GPT1, Glucose-6-phosphate/phosphate translocator 1, chloroplastic, Arabidopsis thaliana

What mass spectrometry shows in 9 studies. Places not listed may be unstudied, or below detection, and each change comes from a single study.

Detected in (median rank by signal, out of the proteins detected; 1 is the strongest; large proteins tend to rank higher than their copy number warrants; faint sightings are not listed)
- seed: no. 1500 of 7800 (1 study)
- root: no. 2000 of 6600 (5 studies, 1700 to 2900)
- leaf: no. 2500 of 4300 (1 study)

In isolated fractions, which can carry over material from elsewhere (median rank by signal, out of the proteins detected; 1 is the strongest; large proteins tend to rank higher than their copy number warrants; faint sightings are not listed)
- seed, polysomes: no. 660 of 5300 (1 study)

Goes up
- nitrogen starvation vs control with nitrogen, in atg7 knockout, in Arabidopsis thaliana plants: 2.3× (n=4)